## Brd1, Bromodomain containing 1 in Rattus norvegicus [D3ZUW8]

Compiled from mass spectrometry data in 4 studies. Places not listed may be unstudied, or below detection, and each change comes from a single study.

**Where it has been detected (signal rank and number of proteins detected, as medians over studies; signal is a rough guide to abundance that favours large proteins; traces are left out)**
• heart primordium — #3300 of 7200 (1 study)
• R28 cells — #2900 of 4200 (1 study)
• primitive heart tube — #4300 of 7100 (1 study)
• INS-1E cells — #6200 of 10000 (1 study)

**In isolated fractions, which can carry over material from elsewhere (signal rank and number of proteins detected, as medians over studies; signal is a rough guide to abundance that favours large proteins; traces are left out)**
• INS-1E cells, nucleus — #2100 of 9300 (1 study)

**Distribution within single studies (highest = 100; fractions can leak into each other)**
• fractions of INS-1E cells: nucleus 100, whole 11, membranes 2

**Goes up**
• 3 days of differentiation vs undifferentiated myoblasts — membrane-enriched fraction of rat L6 myoblast cell line differentiated into myotubes — 1.4× (n=3)
• 7-day myotubes vs undifferentiated myoblasts — membrane-enriched fraction of rat L6 myoblast cell line differentiated into myotubes — 2× (n=3)

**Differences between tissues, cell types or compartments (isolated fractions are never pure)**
• nucleus vs total lysate — Rattus norvegicus INS-1E cells — 8.6× higher (n=3)